LOC100306093 (Glutaredoxin domain-containing protein), Glycine max

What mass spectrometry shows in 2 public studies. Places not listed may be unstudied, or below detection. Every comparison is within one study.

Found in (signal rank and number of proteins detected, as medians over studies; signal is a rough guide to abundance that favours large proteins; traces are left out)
- radicle; no. 1700 of 3100 (1 study)
- root; no. 2800 of 5500 (1 study)

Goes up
- roots including hypocotyl of 4-day-old soybean seedlings, flooding-tolerant mutant line | flooding (2 days) vs non-flooded, in mutant line | 1.7-fold (n=3)